# SCO5029 (Secreted protein) in Streptomyces coelicolor

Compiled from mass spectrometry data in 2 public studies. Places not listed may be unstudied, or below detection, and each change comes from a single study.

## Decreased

- mycelium of Streptomyces coelicolor M1152 from batch fermentations vs mycelium of Streptomyces coelicolor M145 from batch fermentations; M1152 vs M145 at 33 h after inoculation: quantified only in M145 33 h (n=3)
- Streptomyces coelicolor colonies grown on SFM agar; strain 2H1I vs wild type: 5.8x (n=3)
- Streptomyces coelicolor colonies grown on SFM agar; strain 9H1A vs wild type: 4.1x (n=3)